Title: Metabolites identified in raw orange (Citrus sinensis) by LC-MS/MS

Whole raw orange samples were extracted with ethanol using a general food metabolomics method, and analysed by reverse-phase liquid chromatography with positive-mode tandem mass spectrometry. Compounds were named by matching fragmentation spectra to reference libraries, so only a small part of the fruit's chemistry is captured.

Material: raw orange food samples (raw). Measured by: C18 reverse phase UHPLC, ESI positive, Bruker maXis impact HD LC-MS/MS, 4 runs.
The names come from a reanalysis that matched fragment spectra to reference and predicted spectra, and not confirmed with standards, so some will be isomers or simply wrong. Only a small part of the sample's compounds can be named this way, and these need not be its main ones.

{"Name": "Tryptophan", "Runs found in": "4/4"}
{"Name": "Citric acid", "Runs found in": "3/4"}
{"Name": "Feruloylputrescine", "Runs found in": "3/4"}
{"Name": "Limonin", "Runs found in": "3/4"}
{"Name": "Tetrahydroharman-3-carboxylic acid", "Runs found in": "3/4"}
{"Name": "Arginine", "Runs found in": "2/4"}
{"Name": "Scutellarein tetramethyl ether", "Runs found in": "2/4"}

Citric acid and the bitter limonoid limonin are hallmark compounds of citrus fruit. Feruloylputrescine and tetrahydroharman-3-carboxylic acid have both been reported in orange juice, and the list also includes the polymethoxyflavone scutellarein tetramethyl ether.